== Gallus gallus HTRA2 (HtrA serine peptidase 2) ==

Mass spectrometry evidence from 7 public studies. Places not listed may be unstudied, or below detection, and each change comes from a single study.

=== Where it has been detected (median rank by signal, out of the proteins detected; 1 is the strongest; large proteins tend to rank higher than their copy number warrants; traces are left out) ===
• DT40 cells; #1500 of 4100 (1 study)
• midbrain; #1800 of 5800 (1 study)
• liver; #1900 of 5300 (1 study)
• chondrogenic micromass culture; #2100 of 5900 (1 study)
• brain; #2600 of 6300 (1 study)
• bursa of Fabricius (Gallus gallus with Reticuloendotheliosis virus); #2600 of 5600 (1 study)

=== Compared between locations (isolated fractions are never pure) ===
• Gallus gallus embryo cells; migrasomes (trypsin) vs cell body: 1.8x higher (n=2)